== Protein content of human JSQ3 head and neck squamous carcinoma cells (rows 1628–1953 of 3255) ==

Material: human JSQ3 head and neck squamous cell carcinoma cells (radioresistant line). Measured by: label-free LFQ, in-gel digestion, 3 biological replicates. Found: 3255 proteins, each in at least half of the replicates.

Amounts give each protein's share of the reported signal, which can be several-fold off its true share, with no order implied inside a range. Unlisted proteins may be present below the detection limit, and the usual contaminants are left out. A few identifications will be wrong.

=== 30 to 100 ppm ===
Alpha/beta hydrolase domain-containing protein 14B (ABHD14B); Acyl-coenzyme A thioesterase 13 (ACOT13); Actin-like protein 6A (ACTL6A); Acireductone dioxygenase (ADI1); Arf-GAP domain and FG repeat-containing protein 1 (AGFG1); Protein AHNAK2 (AHNAK2); Aflatoxin B1 aldehyde reductase member 2 (AKR7A2); Aldehyde dehydrogenase family 16 member A1 (ALDH16A1); Fatty aldehyde dehydrogenase (ALDH3A2); Alpha-aminoadipic semialdehyde dehydrogenase (ALDH7A1); 4-trimethylaminobutyraldehyde dehydrogenase (ALDH9A1); Ankyrin repeat and KH domain-containing protein 1 (ANKHD1); Ankyrin repeat domain-containing protein 18A (ANKRD18A); Anillin (ANLN); Annexin (ANXA6); AP-1 complex subunit beta-1 (AP1B1); AP-1 complex subunit gamma-like 2 (AP1G2); DNA dC->dU-editing enzyme APOBEC-3C (APOBEC3C); Apolipoprotein L2 (APOL2); ADP-ribosylation factor GTPase-activating protein 2 (ARFGAP2); Arfaptin-1 (ARFIP1); Rho guanine nucleotide exchange factor 1 (ARHGEF1); Actin-related protein 2/3 complex subunit 1B (ARPC1B); Ataxin-10 (ATXN10); Protein BUD31 homolog (BUD31); Bystin (BYSL); Protein CUSTOS (C12orf43); UPF0488 protein C8orf33 (C8orf33); Splicing factor C9orf78 (C9orf78); Coiled-coil domain-containing protein 12 (CCDC12).
Coiled-coil domain-containing protein 19, mitochondrial (CCDC19); PAT complex subunit CCDC47 (CCDC47); Coiled-coil domain-containing protein 6 (CCDC6); Charged multivesicular body protein 5 (CHMP5); Charged multivesicular body protein 6 (CHMP6); Cytosolic iron-sulfur assembly component 2B (CIAO2B); COP9 signalosome complex subunit 7a (COPS7A); Cytochrome c oxidase subunit 5A, mitochondrial (COX5A); Cytochrome c oxidase subunit 5B, mitochondrial (COX5B); Beta/gamma crystallin domain-containing protein 1 (CRYBG1); Casein kinase I isoform epsilon (CSNK1E); Spliceosome-associated protein CWC15 homolog (CWC15); m7GpppX diphosphatase (DCPS); DCN1-like protein (DCUN1D1); ATP-dependent RNA helicase DDX39A (DDX39A); Derlin-1 (DERL1); Dihydrofolate reductase (DHFR); Dynein axonemal assembly factor 5 (DNAAF5); DnaJ homolog subfamily B member 12 (DNAJB12); Dihydropyrimidinase-related protein 2 (DPYSL2); Protein Dr1 (DR1); Desmoglein-2 (DSG2); Cytoplasmic dynein 1 light intermediate chain 1 (DYNC1LI1); Translation initiation factor eIF-2B subunit delta (EIF2B4); Echinoderm microtubule-associated protein-like 4 (EML4); Band 4.1-like protein 2 (EPB41L2); Extended synaptotagmin-2 (ESYT2); Exosome complex component 10 (EXOSC10); Protein FAM50A (FAM50A); Protein FAM98B (FAM98B).
Protein farnesyltransferase/geranylgeranyltransferase type-1 subunit alpha (FNTA); Fos-related antigen 1 (FOSL1); Forkhead box protein K1 (FOXK1); Protein furry homolog-like (FRYL); RNA-binding protein FXR2 (FXR2); Polypeptide N-acetylgalactosaminyltransferase 2 (GALNT2); Protein NipSnap homolog 2 (GBAS); Glycine cleavage system H protein, mitochondrial (GCSH); GRB10-interacting GYF protein 2 (GIGYF2); DNA replication complex GINS protein PSF2 (GINS2); DNA replication complex GINS protein SLD5 (GINS4); Ganglioside GM2 activator (GM2A); Mannose-1-phosphate guanylyltransferase regulatory subunit alpha (GMPPA); Mannose-1-phosphate guanylyltransferase catalytic subunit beta (GMPPB); Glucosamine-6-phosphate deaminase 1 (GNPDA1); N-acetylglucosamine-6-sulfatase (GNS); Golgi-associated PDZ and coiled-coil motif-containing protein (GOPC); Growth factor receptor-bound protein 2 (GRB2); Glutamate-rich WD repeat-containing protein 1 (GRWD1); Histone H1.1 (H1-1); Very-long-chain (3R)-3-hydroxyacyl-CoA dehydratase 3 (HACD3); Holocytochrome c-type synthase (HCCS); Probable E3 ubiquitin-protein ligase HERC4 (HERC4); Hepatocyte growth factor-regulated tyrosine kinase substrate (HGS); HLA class I histocompatibility antigen, C alpha chain (HLA-C); Homer protein homolog 3 (HOMER3); Protein HTATIP2 (HTATIP2); 17S U2 SnRNP complex component HTATSF1 (HTATSF1); Serine protease HTRA2, mitochondrial (HTRA2); Immunoglobulin-binding protein 1 (IGBP1).
Integrin-linked kinase-associated serine/threonine phosphatase 2C (ILKAP); Interferon regulatory factor 2-binding protein 2 (IRF2BP2); Inositol-3-phosphate synthase 1 (ISYNA1); Integrin alpha-2 (ITGA2); Lysine-specific histone demethylase 1A (KDM1A); KIF-binding protein (KIFBP); Kelch domain-containing protein 7B (KLHDC7B); L-2-hydroxyglutarate dehydrogenase, mitochondrial (L2HGDH); Laminin subunit gamma-1 (LAMC1); La-related protein 4B (LARP4B); Protein ERGIC-53 (LMAN1); U6 snRNA-associated Sm-like protein LSm3 (LSM3); m-AAA protease-interacting protein 1, mitochondrial (MAIP1); Malonyl-CoA-acyl carrier protein transacylase, mitochondrial (MCAT); Methylcrotonoyl-CoA carboxylase beta chain, mitochondrial (MCCC2); Methyl-CpG-binding protein 2 (MECP2); Helicase MOV-10 (MOV10); U3 small nucleolar ribonucleoprotein protein MPP10 (MPHOSPH10); Large ribosomal subunit protein uL13m (MRPL13); 39S ribosomal protein L3, mitochondrial (MRPL3); 39S ribosomal protein L4, mitochondrial (MRPL4); 28S ribosomal protein S17, mitochondrial (MRPS17); Small ribosomal subunit protein mS26 (MRPS26); Small ribosomal subunit protein uS5m (MRPS5); Metastasis-associated protein MTA2 (MTA2); Nck-associated protein 1 (NCKAP1); NADH dehydrogenase [ubiquinone] iron-sulfur protein 3, mitochondrial (NDUFS3); NADH dehydrogenase [ubiquinone] flavoprotein 2, mitochondrial (NDUFV2); Cysteine desulfurase (NFS1); Ribosome biogenesis protein NSA2 homolog (NSA2).
Vesicle-fusing ATPase (NSF); Oxidized purine nucleoside triphosphate hydrolase (NUDT1); FMR1-interacting protein NUFIP2 (NUFIP2); Nuclear pore glycoprotein p62 (NUP62); Protein O-GlcNAcase (OGA); Serine/threonine-protein kinase OSR1 (OXSR1); Protein kinase C and casein kinase substrate in neurons protein 2 (PACSIN2); Platelet-activating factor acetylhydrolase IB subunit beta (PAFAH1B1); Platelet-activating factor acetylhydrolase IB subunit alpha2 (PAFAH1B2); PALM2-AKAP2 fusion protein (PALM2AKAP2); 2,5-phosphodiesterase 12 (PDE12); Pyruvate dehydrogenase E1 component subunit alpha, somatic form, mitochondrial (PDHA1); Astrocytic phosphoprotein PEA-15 (PEA15); Xaa-Pro dipeptidase (PEPD); Prefoldin subunit 1 (PFDN1); PHD finger-like domain-containing protein 5A (PHF5A); Pleckstrin homology-like domain family A member 2 (PHLDA2); Peptidyl-prolyl cis-trans isomerase NIMA-interacting 1 (PIN1); Phosphatidylinositol 5-phosphate 4-kinase type-2 gamma (PIP4K2C); Phosphomannomutase (PMM2); Polymerase delta-interacting protein 2 (POLDIP2); DNA-directed RNA polymerase II subunit RPB3 (POLR2C); Liprin-beta-1 (PPFIBP1); Protein phosphatase 1A (PPM1A); Serine/threonine-protein phosphatase (PPP1CC); Protein phosphatase 1 regulatory subunit 7 (PPP1R7); Nuclear inhibitor of protein phosphatase 1 (PPP1R8); Serine/threonine-protein phosphatase 6 catalytic subunit (PPP6C); U4/U6 small nuclear ribonucleoprotein Prp31 (PRPF31); Phosphoribosyl pyrophosphate synthase-associated protein 1 (PRPSAP1).
Polypyrimidine tract-binding protein 3 (PTBP3); Small ribosomal subunit protein mS39 (PTCD3); Prostaglandin F2 receptor negative regulator (PTGFRN); Focal adhesion kinase 1 (PTK2); Parathymosin (PTMS); Peptidyl-tRNA hydrolase 2, mitochondrial (PTRH2); Pumilio homolog 1 (PUM1); Dihydropteridine reductase (QDPR); Rab3 GTPase-activating protein non-catalytic subunit (RAB3GAP2); Ras-related C3 botulinum toxin substrate 2 (RAC2); Ras-related protein Ral-B (RALB); Ribonucleoprotein PTB-binding 1 (RAVER1); RNA-binding protein 26 (RBM26); Transcription factor p65 (RELA); Ribulose-phosphate 3-epimerase (RPE); RNA polymerase-associated protein RTF1 homolog (RTF1); Replication termination factor 2 (RTF2); Syndecan-1 (SDC1); Protein transport protein Sec16A (SEC16A); Protein transport protein Sec24A (SEC24A); Protein transport protein Sec61 subunit alpha isoform 1 (SEC61A1); Translocation protein SEC62 (SEC62); Septin-7 (SEPT7); Splicing factor 3A subunit 2 (SF3A2); Splicing factor 3B subunit 4 (SF3B4); Splicing factor 3B subunit 6 (SF3B6); SH3 domain-binding protein 1 (SH3BP1); SH3 domain-containing kinase-binding protein 1 (SH3KBP1); Superkiller complex protein 8 (SKIC8); Sodium bicarbonate cotransporter 3 (SLC4A7).
SAFB-like transcription modulator (SLTM); Sorting nexin-1 (SNX1); Sperm-associated antigen 7 (SPAG7); Signal peptidase complex subunit 2 (SPCS2); Steroid receptor RNA activator 1 (SRA1); Signal recognition particle 19 kDa protein (SRP19); Signal recognition particle 9 kDa protein (SRP9); RNA polymerase II subunit A C-terminal domain phosphatase SSU72 (SSU72); Syntaxin-6 (STX6); Sulfatase-modifying factor 2 (SUMF2); Small ubiquitin-related modifier 1 (SUMO1); Surfeit locus protein 2 (SURF2); Synaptogyrin-2 (SYNGR2); Synaptotagmin-like protein 2 (SYTL2); Deoxyribonuclease TATDN1 (TATDN1); TBC1 domain family member 2A (TBC1D2); Telomere length regulation protein TEL2 homolog (TELO2); Testis-expressed protein 10 (TEX10); THO complex subunit 2 (THOC2); THO complex subunit 3 (THOC3); Transmembrane 9 superfamily member 2 (TM9SF2); Transmembrane emp24 domain-containing protein 2 (TMED2); Tenascin (TNC); Tumor necrosis factor alpha-induced protein 8 (TNFAIP8); Torsin-1A-interacting protein 1 (TOR1AIP1); tRNA (adenine(58)-N(1))-methyltransferase non-catalytic subunit TRM6 (TRMT6); Gamma-tubulin complex component 2 (TUBGCP2); Thioredoxin domain-containing protein 9 (TXNDC9); UDP-N-acetylhexosamine pyrophosphorylase (UAP1); Ubiquitin-like modifier-activating enzyme 5 (UBA5).
Ubiquitin-conjugating enzyme E2 E1 (UBE2E1); E3 ubiquitin-protein ligase UBR5 (UBR5); Uroporphyrinogen decarboxylase (UROD); Ubiquitin carboxyl-terminal hydrolase 9X (USP9X); Vesicle transport through interaction with t-SNAREs homolog 1B (VTI1B); Ribosome biogenesis protein WDR12 (WDR12); WD repeat-containing protein 43 (WDR43); WD repeat-containing protein 5 (WDR5); WD repeat-containing protein 74 (WDR74); Exportin-T (XPOT); DNA repair protein XRCC1 (XRCC1); Synaptobrevin homolog YKT6 (YKT6); YLP motif-containing protein 1 (YLPM1).

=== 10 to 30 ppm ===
Acetyl-CoA carboxylase 1 (ACACA); Complex I assembly factor ACAD9, mitochondrial (ACAD9); Actin filament-associated protein 1-like 2 (AFAP1L2); Protein argonaute-2 (AGO2); Anterior gradient protein 2 homolog (AGR2); AP-3 complex subunit sigma-1 (AP3S1); ADP-ribosylation factor-like protein 6-interacting protein 4 (ARL6IP4); cAMP-regulated phosphoprotein 19 (ARPP19); Sodium/potassium-transporting ATPase subunit beta-1 (ATP1B1); ATP synthase subunit g, mitochondrial (ATP5L); Integrator complex assembly factor BRAT1 (BRAT1); UPF0696 protein C11orf68 (C11orf68).
Ashwin (C2orf49); Putative protein C3P1 (C3P1); Calcium/calmodulin-dependent protein kinase type II subunit gamma (CAMK2G); Caveolae-associated protein 3 (CAVIN3); Cyclin-dependent kinase 11B (CDK11B); Cyclin-dependent kinase 2 (CDK2); Cingulin (CGN); Chromodomain-helicase-DNA-binding protein 8 (CHD8); Chromatin target of PRMT1 protein (CHTOP); Cold-inducible RNA-binding protein (CIRBP); CCR4-NOT transcription complex subunit 9 (CNOT9); Cleavage and polyadenylation specificity factor subunit 7 (CPSF7).
Cleavage stimulation factor subunit 2 (CSTF2); Carboxypeptidase (CTSA); Deoxycytidylate deaminase (DCTD); Probable ATP-dependent RNA helicase DDX56 (DDX56); Deoxyhypusine synthase (DHPS); ER membrane protein complex subunit 3 (EMC3); Echinoderm microtubule-associated protein-like 5 (EML5); ELKS/Rab6-interacting/CAST family member 1 (ERC1); Proepiregulin (EREG); Epithelial splicing regulatory protein 1 (ESRP1); F-box only protein 2 (FBXO2); NADPH:adrenodoxin oxidoreductase, mitochondrial (FDXR).
Fibronectin (FN1); GMP reductase (GMPR2); Golgin subfamily A member 4 (GOLGA4); Golgi reassembly-stacking protein 2 (GORASP2); Diablo homolog, mitochondrial (hCG_1782202); Protein Hikeshi (HIKESHI); Non-histone chromosomal protein HMG-14 (HMGN1); Importin-11 (IPO11); Interferon regulatory factor 6 (IRF6); Laminin subunit alpha-3 (LAMA3); Glutathione S-transferase LANCL1 (LANCL1); U6 snRNA-associated Sm-like protein LSm2 (LSM2).
U6 snRNA-associated Sm-like protein LSm8 (LSM8); tRNA (guanine-N(7)-)-methyltransferase (METTL1); Matrix metalloproteinase-14 (MMP14); Large ribosomal subunit protein bL21m (MRPL21); Large ribosomal subunit protein mL37 (MRPL37); 39S ribosomal protein L43, mitochondrial (MRPL43); Cytochrome c oxidase subunit 2 (MT-CO2); NADH dehydrogenase [ubiquinone] 1 beta subcomplex subunit 11, mitochondrial (NDUFB11); Nuclear export mediator factor NEMF (NEMF); Putative GTP cyclohydrolase 1 type 2 NIF3L1 (NIF3L1); Nucleolar complex protein 2 homolog (NOC2L); Nucleolar complex protein 3 homolog (NOC3L).
Ribosome biogenesis protein NOP53 (NOP53); 5'-nucleotidase domain-containing protein 1 (NT5DC1); Nucleobindin-1 (NUCB1); Prolyl 3-hydroxylase OGFOD1 (OGFOD1); UDP-N-acetylglucosamine--peptide N-acetylglucosaminyltransferase 110 kDa subunit (OGT); InaD-like protein (PATJ); Protein RRP5 homolog (PDCD11); Peroxisomal biogenesis factor 19 (PEX19); PHD finger protein 6 (PHF6); PITH domain-containing protein 1 (PITHD1); Plexin-B2 (PLXNB2); Peptidyl-prolyl cis-trans isomerase-like 1 (PPIL1).
Peptidyl-prolyl cis-trans isomerase-like 4 (PPIL4); RelA-associated inhibitor (PPP1R13L); U4/U6 small nuclear ribonucleoprotein Prp4 (PRPF4); 26S proteasome non-ATPase regulatory subunit 10 (PSMD10); Proteasome inhibitor PI31 subunit (PSMF1); Alanyl-tRNA editing protein Aarsd1 (PTGES3L-AARSD1); Periodic tryptophan protein 1 homolog (PWP1); Rap1 GTPase-GDP dissociation stimulator 1 (RAP1GDS1); Serine/threonine-protein kinase MST4 (RBM4B); RNA-binding protein RO60 (RO60); Serpin B8 (SERPINB8); SH2 domain-containing protein 4A (SH2D4A).
Sodium-coupled neutral amino acid symporter 2 (SLC38A2); Survival motor neuron protein (SMN1); Sorting nexin-6 (SNX6); Signal recognition particle subunit SRP54 (SRP54); STAM-binding protein (STAMBP); Mitochondrial import receptor subunit TOM22 homolog (TOMM22); TRAF-type zinc finger domain-containing protein 1 (TRAFD1); Triple functional domain protein (TRIO); Thyroid receptor-interacting protein 11 (TRIP11); Thymidylate synthase (TYMS); Ubiquitin-associated protein 2 (UBAP2); Ubiquitin-conjugating enzyme E2 A (UBE2A).
Ubiquilin-2 (UBQLN2); Ubiquitin-fold modifier 1 (UFM1); Uridine phosphorylase 1 (UPP1); Cytochrome b-c1 complex subunit Rieske, mitochondrial (UQCRFS1); WD repeat and HMG-box DNA-binding protein 1 (WDHD1); Transcriptional coactivator YAP1 (YAP1); Zinc finger protein 593 (ZNF593).